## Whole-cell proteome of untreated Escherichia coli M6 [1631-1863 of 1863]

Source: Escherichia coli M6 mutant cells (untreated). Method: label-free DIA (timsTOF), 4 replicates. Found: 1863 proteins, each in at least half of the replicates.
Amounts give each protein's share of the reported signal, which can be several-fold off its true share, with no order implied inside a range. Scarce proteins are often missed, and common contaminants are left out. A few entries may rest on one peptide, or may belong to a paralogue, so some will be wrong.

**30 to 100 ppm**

  appA
  bdcR
  bioH
  cca
  cmoM
  cohE
  creA
  cysM
  dnaE
  elyC
  emtA
  epmA
  exbB
  fadH
  fucK
  glnD
  higA
  hyaE
  hybB
  kgtP
  ldcC
  lipB
  mgtA
  mreC
  murB
  paaY
  pncB
  pqqL
  ravA
  rcsF
  treR
  trpR
  ubiU
  uidA
  waaS
  xseA
  yajL
  ydcJ
  yecA
  yhhJ
  yjbQ
  yjdI
  yobA

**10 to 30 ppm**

  actP
  ade
  adiA
  alkA
  allE
  ampH
  argH
  argP
  argT
  arnT
  astC
  avtA
  barA
  bisC
  bluR
  btsS
  btuR
  ccmE
  ccmH
  corA
  cpxP
  cyaY
  cycA
  dedD
  dlgD
  dmsD
  dnaT
  epmC
  eutB
  evgA
  feaB
  fecA
  feoA
  flgM
  fsr
  ftsB
  fumD
  gatR
  glcC
  glpR
  gluQ
  gsiB
  hcp
  hdeB
  hdfR
  hemA
  hrpB
  hslR
  hyaA
  hyaF
  ilvH
  insH21/insH1/insH2/…
  leuB
  leuC
  lhgD
  lnt
  lolA
  lolE
  lptC
  lptF
  lptG
  lpxC
  macA
  macB
  melR
  mepA
  metAS
  mhpR
  mmuM
  mobB
  modF
  mscK
  narI
  nei
  nhaB
  nirD
  nrfC
  nudK
  nuoE
  nuoK
  pabC
  paeA
  phoU
  pldA
  plsX
  priB
  prmA
  ptrB
  purD
  purM
  puuR
  qseC
  radD
  rcnB
  rhmD
  rmuC
  rnd
  rnhA
  rseP
  rsmJ
  sapD
  secG
  sgrR
  srlR
  tag
  tatA
  tdcA
  tolA
  truC
  tusC
  ubiX
  ulaR
  waaQ
  wbbJ
  xdhC
  xynR
  yaeP
  yahF
  yaiI
  yajD
  ybbA
  ybeY
  ybiW
  ybjN
  yceM
  ycfL
  ycgB
  ycjY
  ydgJ
  yecF
  yedP
  yehD
  yeiR
  yejA
  yfcG
  yfeY
  yfiB
  yfiH
  ygeR
  yghU
  yiaJ
  yibQ
  yidQ
  yihI
  yihL
  yiiQ
  yjdN
  yjeI
  yjiL
  yoaH
  yohK
  ypdB
  yqhC
  ytfB
  ytfP

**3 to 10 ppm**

  aroP
  dtpA
  fic
  glgS
  iclR
  iscX
  lsrK
  mdlB
  mnmC
  msrP
  napH
  narJ
  nfi
  otnI
  paaK
  paaX
  pheP
  spy
  waaG
  wbbK
  yagG
  ybgS
  ybiV
  ydhS
  yeaC
  yegD
  ygaV
  yjcE

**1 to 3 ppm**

  kdsC
  menC
  opgE
  pdeA
  phrB
  rlmE

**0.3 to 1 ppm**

  thiG